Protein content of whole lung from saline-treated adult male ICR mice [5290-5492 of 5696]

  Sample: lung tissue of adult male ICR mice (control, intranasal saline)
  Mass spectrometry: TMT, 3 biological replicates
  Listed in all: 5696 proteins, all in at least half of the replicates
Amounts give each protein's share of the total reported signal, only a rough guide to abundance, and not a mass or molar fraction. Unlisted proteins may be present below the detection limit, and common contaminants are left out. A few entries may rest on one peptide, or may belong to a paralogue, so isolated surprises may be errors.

  Heatr5a – HEAT repeat-containing protein 5A [Q5PRF0]	6.4 ppm
  Phlda3 – Pleckstrin homology-like domain family A member 3 [Q9WV95]	6.4 ppm
  Hps5 – BLOC-2 complex member HPS5 [P59438]	6.4 ppm
  Dhrs13 – Dehydrogenase/reductase SDR family member 13 [Q5SS80]	6.4 ppm
  Pars2 – Probable proline--tRNA ligase, mitochondrial [Q8CFI5]	6.3 ppm
  Mrpl17 – Large ribosomal subunit protein bL17m [Q9D8P4]	6.3 ppm
  Dync2h1 – Cytoplasmic dynein 2 heavy chain 1 [Q45VK7]	6.3 ppm
  Leprot – Leptin receptor gene-related protein [O89013]	6.3 ppm
  Ints5 – Integrator complex subunit 5 [Q8CHT3]	6.3 ppm
  Dglucy – D-glutamate cyclase, mitochondrial [Q8BH86]	6.3 ppm
  Cd40 – Tumor necrosis factor receptor superfamily member 5 [P27512]	6.3 ppm
  Q80WR5 – UPF0688 protein C1orf174 homolog	6.3 ppm
  Anapc7 – Anaphase-promoting complex subunit 7 [Q9WVM3]	6.3 ppm
  Spin1 – Spindlin-1 [Q61142]	6.3 ppm
  Ppil2 – RING-type E3 ubiquitin-protein ligase PPIL2 [Q9D787]	6.3 ppm
  Las1l – Ribosomal biogenesis protein LAS1L [A2BE28]	6.2 ppm
  Bcl2 – Apoptosis regulator Bcl-2 [P10417]	6.2 ppm
  Poldip2 – Polymerase delta-interacting protein 2 [Q91VA6]	6.2 ppm
  Vangl1 – Vang-like protein 1 [Q80Z96]	6.2 ppm
  Gorasp1 – Golgi reassembly-stacking protein 1 [Q91X51]	6.2 ppm
  Mtif3 – Translation initiation factor IF-3, mitochondrial [Q9CZD5]	6.2 ppm
  Cuedc1 – CUE domain-containing protein 1 [Q8R3V6]	6.1 ppm
  Cdk2 – Cyclin-dependent kinase 2 [P97377]	6.1 ppm
  Nabp1 – SOSS complex subunit B2 [Q8BGW5]	6.1 ppm
  Tmem179b – Transmembrane protein 179B [Q9CY24]	6.1 ppm
  Cyyr1 – Cysteine and tyrosine-rich protein 1 [Q8VIH7]	6.1 ppm
  Celsr3 – Cadherin EGF LAG seven-pass G-type receptor 3 [Q91ZI0]	6.1 ppm
  Riox1 – Ribosomal oxygenase 1 [Q9JJF3]	6 ppm
  Rpa2 – Replication protein A 32 kDa subunit [Q62193]	6 ppm
  Isy1 – Pre-mRNA-splicing factor ISY1 homolog [Q69ZQ2]	6 ppm
  Rgl2 – Ral guanine nucleotide dissociation stimulator-like 2 [Q61193]	6 ppm
  Coq7 – NADPH-dependent 3-demethoxyubiquinone 3-hydroxylase, mitochondrial [P97478]	6 ppm
  Evi2b – Protein EVI2B [Q8VD58]	6 ppm
  Madd – MAP kinase-activating death domain protein [Q80U28]	6 ppm
  Sike1 – Suppressor of IKBKE 1 [Q9CPR7]	6 ppm
  C1rb – Complement C1r-B subcomponent [Q8CFG9]	6 ppm
  Pde8b – High affinity cAMP-specific and IBMX-insensitive 3',5'-cyclic phosphodiesterase 8B [E9Q4S1]	6 ppm
  Jam3 – Junctional adhesion molecule C [Q9D8B7]	6 ppm
  Brd3 – Bromodomain-containing protein 3 [Q8K2F0]	6 ppm
  Ep400 – E1A-binding protein p400 [Q8CHI8]	6 ppm
  Cck – Cholecystokinin [P09240]	5.9 ppm
  Arid1b – AT-rich interactive domain-containing protein 1B [E9Q4N7]	5.9 ppm
  Senp6 – Sentrin-specific protease 6 [Q6P7W0]	5.9 ppm
  Mef2a – Myocyte-specific enhancer factor 2A [Q60929]	5.9 ppm
  Thoc3 – THO complex subunit 3 [Q8VE80]	5.9 ppm
  Ercc4 – DNA repair endonuclease XPF [Q9QZD4]	5.9 ppm
  Ces1f – Carboxylesterase 1F [Q91WU0]	5.9 ppm
  Lrrc8d – Volume-regulated anion channel subunit LRRC8D [Q8BGR2]	5.9 ppm
  Terf2ip – Telomeric repeat-binding factor 2-interacting protein 1 [Q91VL8]	5.8 ppm
  Vwa3a – von Willebrand factor A domain-containing protein 3A [Q3UVV9]	5.8 ppm
  Cimap1b – Ciliary microtubule associated protein 1B [Q5M8M2]	5.8 ppm
  Map3k2 – Mitogen-activated protein kinase kinase kinase 2 [Q61083]	5.8 ppm
  Ahsa2 – Activator of 90 kDa heat shock protein ATPase homolog 2 [Q8N9S3]	5.8 ppm
  Elac2 – Zinc phosphodiesterase ELAC protein 2 [Q80Y81]	5.8 ppm
  Mrpl45 – Large ribosomal subunit protein mL45 [Q9D0Q7]	5.8 ppm
  Pstpip1 – Proline-serine-threonine phosphatase-interacting protein 1 [P97814]	5.7 ppm
  Znf382 – Zinc finger protein 382 [B2RXC5]	5.7 ppm
  Rprd2 – Regulation of nuclear pre-mRNA domain-containing protein 2 [Q6NXI6]	5.7 ppm
  Atraid – All-trans retinoic acid-induced differentiation factor [Q6PGD0]	5.7 ppm
  Znf830 – Zinc finger protein 830 [Q8R1N0]	5.7 ppm
  Men1 – Menin [O88559]	5.6 ppm
  Mat1a – S-adenosylmethionine synthase isoform type-1 [Q91X83]	5.6 ppm
  St14 – Suppressor of tumorigenicity 14 protein homolog [P56677]	5.6 ppm
  Mettl1 – tRNA (guanine-N(7)-)-methyltransferase [Q9Z120]	5.6 ppm
  Ksr1 – Kinase suppressor of Ras 1 [Q61097]	5.6 ppm
  Mkrn2 – E3 ubiquitin-protein ligase makorin-2 [Q9ERV1]	5.6 ppm
  Mpi – Mannose-6-phosphate isomerase [Q924M7]	5.6 ppm
  Gpn1 – GPN-loop GTPase 1 [Q8VCE2]	5.5 ppm
  Ccdc9b – Coiled-coil domain-containing protein 9B [A3KGF9]	5.5 ppm
  Rilpl1 – RILP-like protein 1 [Q9JJC6]	5.5 ppm
  Rdh13 – Retinol dehydrogenase 13 [Q8CEE7]	5.5 ppm
  Sema3e – Semaphorin-3E [P70275]	5.4 ppm
  Rrp1 – Ribosomal RNA processing protein 1 homolog A [P56183]	5.4 ppm
  F8a1 – 40-kDa huntingtin-associated protein [Q00558]	5.4 ppm
  Gpalpp1 – GPALPP motifs-containing protein 1 [Q69ZC8]	5.4 ppm
  Nod1 – Nucleotide-binding oligomerization domain-containing protein 1 [Q8BHB0]	5.4 ppm
  Lemd3 – Inner nuclear membrane protein Man1 [Q9WU40]	5.4 ppm
  Clns1a – Methylosome subunit pICln [Q61189]	5.4 ppm
  Slc35c1 – GDP-fucose transporter 1 [Q8BLX4]	5.4 ppm
  Tgfb1 – Transforming growth factor beta-1 proprotein [P04202]	5.4 ppm
  Ift25 – Intraflagellar transport protein 25 homolog [Q9D6H2]	5.4 ppm
  Hars2 – Histidine--tRNA ligase, mitochondrial [Q99KK9]	5.3 ppm
  Pphln1 – Periphilin-1 [Q8K2H1]	5.3 ppm
  Paox – Peroxisomal N(1)-acetyl-spermine/spermidine oxidase [Q8C0L6]	5.3 ppm
  Itgb6 – Integrin beta-6 [Q9Z0T9]	5.3 ppm
  P01660 – Ig kappa chain V-III region PC 3741/TEPC 111	5.3 ppm
  Pom121 – Nuclear envelope pore membrane protein POM 121 [Q8K3Z9]	5.3 ppm
  Pde7b – 3',5'-cyclic-AMP phosphodiesterase 7B [Q9QXQ1]	5.3 ppm
  Elmod2 – ELMO domain-containing protein 2 [Q8BGF6]	5.2 ppm
  Dynlt3 – Dynein light chain Tctex-type 3 [P56387]	5.2 ppm
  Ap3s2 – AP-3 complex subunit sigma-2 [Q8BSZ2]	5.2 ppm
  Mindy3 – Ubiquitin carboxyl-terminal hydrolase MINDY-3 [Q9CV28]	5.2 ppm
  Ms4a6c – Membrane-spanning 4-domains subfamily A member 6C [Q99N08]	5.2 ppm
  Rce1 – CAAX prenyl protease 2 [P57791]	5.2 ppm
  Mgp – Matrix Gla protein [P19788]	5.2 ppm
  Pcif1 – mRNA (2'-O-methyladenosine-N(6)-)-methyltransferase [P59114]	5.2 ppm
  Dtd1 – D-aminoacyl-tRNA deacylase 1 [Q9DD18]	5.2 ppm
  Elp2 – Elongator complex protein 2 [Q91WG4]	5.2 ppm
  Prr5l – Proline-rich protein 5-like [A2AVJ5]	5.2 ppm
  Jagn1 – Protein jagunal homolog 1 [Q5XKN4]	5.1 ppm
  Mau2 – MAU2 chromatid cohesion factor homolog [Q9D2X5]	5.1 ppm
  Ptprj – Receptor-type tyrosine-protein phosphatase eta [Q64455]	5.1 ppm
  Lhfpl6 – LHFPL tetraspan subfamily member 6 protein [Q8BM86]	5.1 ppm
  Pde8a – High affinity cAMP-specific and IBMX-insensitive 3',5'-cyclic phosphodiesterase 8A [O88502]	5.1 ppm
  Sash3 – SAM and SH3 domain-containing protein 3 [Q8K352]	5.1 ppm
  P01796 – Ig heavy chain V-III region A4	5.1 ppm
  Strada – STE20-related kinase adapter protein alpha [Q3UUJ4]	5 ppm
  Cenpa – Histone H3-like centromeric protein A [O35216]	5 ppm
  Exosc4 – Exosome complex component RRP41 [Q921I9]	5 ppm
  Rabgap1l – Rab GTPase-activating protein 1-like [A6H6A9]	5 ppm
  Traf2 – TNF receptor-associated factor 2 [P39429]	5 ppm
  Dhodh – Dihydroorotate dehydrogenase (quinone), mitochondrial [O35435]	4.9 ppm
  Sgcb – Beta-sarcoglycan [P82349]	4.9 ppm
  Calhm5 – Calcium homeostasis modulator protein 5 [Q8R100]	4.9 ppm
  Cxxc1 – CXXC-type zinc finger protein 1 [Q9CWW7]	4.9 ppm
  Scoc – Short coiled-coil protein [Q78YZ6]	4.9 ppm
  Trex1 – Three-prime repair exonuclease 1 [Q91XB0]	4.9 ppm
  Art3 – Ecto-ADP-ribosyltransferase 3 [Q8R2G4]	4.8 ppm
  Unc119 – Protein unc-119 homolog A [Q9Z2R6]	4.8 ppm
  Il3ra – Interleukin-3 receptor subunit alpha [P26952]	4.8 ppm
  Parvg – Gamma-parvin [Q9ERD8]	4.8 ppm
  Ppp2r1b – Serine/threonine-protein phosphatase 2A 65 kDa regulatory subunit A beta isoform [Q7TNP2]	4.8 ppm
  Arl6ip6 – ADP-ribosylation factor-like protein 6-interacting protein 6 [Q8BH07]	4.7 ppm
  Arl2bp – ADP-ribosylation factor-like protein 2-binding protein [Q9D385]	4.7 ppm
  Atg9a – Autophagy-related protein 9A [Q68FE2]	4.7 ppm
  Castor1 – Cytosolic arginine sensor for mTORC1 subunit 1 [Q9CWQ8]	4.7 ppm
  Cpne2 – Copine-2 [P59108]	4.7 ppm
  Ttc9c – Tetratricopeptide repeat protein 9C [Q810A3]	4.7 ppm
  Nin – Ninein [Q61043]	4.7 ppm
  Akr1c13 – Aldo-keto reductase family 1 member C13 [Q8VC28]	4.7 ppm
  Zdhhc5 – Palmitoyltransferase ZDHHC5 [Q8VDZ4]	4.7 ppm
  Dtnb – Dystrobrevin beta [O70585]	4.7 ppm
  Atg12 – Ubiquitin-like protein ATG12 [Q9CQY1]	4.7 ppm
  Ldlr – Low-density lipoprotein receptor [P35951]	4.7 ppm
  Custos – Protein CUSTOS [Q3UY34]	4.7 ppm
  Loxl2 – Lysyl oxidase homolog 2 [P58022]	4.6 ppm
  Phyhd1 – Phytanoyl-CoA dioxygenase domain-containing protein 1 [Q9DB26]	4.6 ppm
  Uqcr11 – Cytochrome b-c1 complex subunit 10 [Q9CPX8]	4.6 ppm
  Ids – Iduronate 2-sulfatase [Q08890]	4.6 ppm
  Fam13a – Protein FAM13A [Q8BGI4]	4.6 ppm
  Sytl4 – Synaptotagmin-like protein 4 [Q9R0Q1]	4.5 ppm
  Col23a1 – Collagen alpha-1(XXIII) chain [Q8K4G2]	4.5 ppm
  Slc4a5 – Electrogenic sodium bicarbonate cotransporter 4 [E9Q3M5]	4.5 ppm
  Slc35d1 – Nucleotide sugar transporter SLC35D1 [A2AKQ0]	4.5 ppm
  Xiap – E3 ubiquitin-protein ligase XIAP [Q60989]	4.5 ppm
  Setdb1 – Histone-lysine N-methyltransferase SETDB1 [O88974]	4.5 ppm
  Ncor2 – Nuclear receptor corepressor 2 [Q9WU42]	4.5 ppm
  Pogz – Pogo transposable element with ZNF domain [Q8BZH4]	4.5 ppm
  Mknk1 – MAP kinase-interacting serine/threonine-protein kinase 1 [O08605]	4.5 ppm
  Gabarapl1 – Gamma-aminobutyric acid receptor-associated protein-like 1 [Q8R3R8]	4.5 ppm
  Mrps30 – Large ribosomal subunit protein mL65 [Q9D0G0]	4.5 ppm
  Snx13 – Sorting nexin-13 [Q6PHS6]	4.4 ppm
  Tmem168 – Transmembrane protein 168 [Q91VX9]	4.4 ppm
  Mrps5 – Small ribosomal subunit protein uS5m [Q99N87]	4.4 ppm
  Rb1 – Retinoblastoma-associated protein [P13405]	4.4 ppm
  Dnaaf5 – Dynein axonemal assembly factor 5 [B9EJR8]	4.4 ppm
  Polr2f – DNA-directed RNA polymerases I, II, and III subunit RPABC2 [P61219]	4.4 ppm
  Akap7 – A-kinase anchor protein 7 isoform alpha [O55074]	4.4 ppm
  Nhsl3 – NHS-like protein 3 [A2A7S8]	4.4 ppm
  Larp4b – La-related protein 4B [Q6A0A2]	4.3 ppm
  Bcar3 – Breast cancer anti-estrogen resistance protein 3 homolog [Q9QZK2]	4.3 ppm
  Smg6 – Telomerase-binding protein EST1A [P61406]	4.3 ppm
  Sema3g – Semaphorin-3G [Q4LFA9]	4.3 ppm
  Nox4 – NADPH oxidase 4 [Q9JHI8]	4.3 ppm
  Mrpl14 – Large ribosomal subunit protein uL14m [Q9D1I6]	4.2 ppm
  Amotl2 – Angiomotin-like protein 2 [Q8K371]	4.2 ppm
  Msh6 – DNA mismatch repair protein Msh6 [P54276]	4.1 ppm
  Hdac3 – Histone deacetylase 3 [O88895]	4.1 ppm
  Trp53i11 – Tumor protein p53-inducible protein 11 [Q4QQM4]	4 ppm
  Slco4c1 – Solute carrier organic anion transporter family member 4C1 [Q8BGD4]	4 ppm
  C1qa – Complement C1q subcomponent subunit A [P98086]	4 ppm
  Slc27a6 – Long-chain fatty acid transport protein 6 [E9Q9W4]	4 ppm
  Pdzd11 – PDZ domain-containing protein 11 [Q9CZG9]	4 ppm
  Ppm1h – Protein phosphatase 1H [Q3UYC0]	4 ppm
  Prxl2b – Prostamide/prostaglandin F synthase [Q9DB60]	4 ppm
  Mtus1 – Microtubule-associated tumor suppressor 1 homolog [Q5HZI1]	4 ppm
  Wdr6 – tRNA (34-2'-O)-methyltransferase regulator WDR6 [Q99ME2]	4 ppm
  Nckipsd – NCK-interacting protein with SH3 domain [Q9ESJ4]	4 ppm
  Rpa3 – Replication protein A 14 kDa subunit [Q9CQ71]	3.9 ppm
  Nectin3 – Nectin-3 [Q9JLB9]	3.9 ppm
  Casz1 – Zinc finger protein castor homolog 1 [Q9CWL2]	3.9 ppm
  Dram2 – DNA damage-regulated autophagy modulator protein 2 [Q9CR48]	3.9 ppm
  Slc25a45 – Solute carrier family 25 member 45 [Q8CFJ7]	3.9 ppm
  Smim12 – Small integral membrane protein 12 [Q78RX3]	3.9 ppm
  Arih2 – E3 ubiquitin-protein ligase ARIH2 [Q9Z1K6]	3.9 ppm
  Hccs – Holocytochrome c-type synthase [P53702]	3.9 ppm
  Cic – Protein capicua homolog [Q924A2]	3.9 ppm
  Csrp3 – Cysteine and glycine-rich protein 3 [P50462]	3.9 ppm
  Scarf1 – Scavenger receptor class F member 1 [Q5ND28]	3.9 ppm
  Gfpt2 – Glutamine--fructose-6-phosphate aminotransferase [isomerizing] 2 [Q9Z2Z9]	3.9 ppm
  Bloc1s5 – Biogenesis of lysosome-related organelles complex 1 subunit 5 [Q8R015]	3.8 ppm
  Zdhhc17 – Palmitoyltransferase ZDHHC17 [Q80TN5]	3.8 ppm
  Clcn3 – H(+)/Cl(-) exchange transporter 3 [P51791]	3.8 ppm
  Plau – Urokinase-type plasminogen activator [P06869]	3.8 ppm
  Slc30a9 – Proton-coupled zinc antiporter SLC30A9, mitochondrial [Q5IRJ6]	3.8 ppm
  Slc25a42 – Mitochondrial coenzyme A transporter SLC25A42 [Q8R0Y8]	3.8 ppm
  Nagpa – N-acetylglucosamine-1-phosphodiester alpha-N-acetylglucosaminidase [Q8BJ48]	3.8 ppm
  Ddhd2 – Triacylglycerol hydrolase DDHD2 [Q80Y98]	3.7 ppm
  Agtrap – Type-1 angiotensin II receptor-associated protein [Q9WVK0]	3.7 ppm
  Cd53 – Leukocyte surface antigen CD53 [Q61451]	3.7 ppm
  Map4k1 – Mitogen-activated protein kinase kinase kinase kinase 1 [P70218]	3.7 ppm
  Scnn1a – Epithelial sodium channel subunit alpha [Q61180]	3.7 ppm
  Gle1 – mRNA export factor GLE1 [Q8R322]	3.7 ppm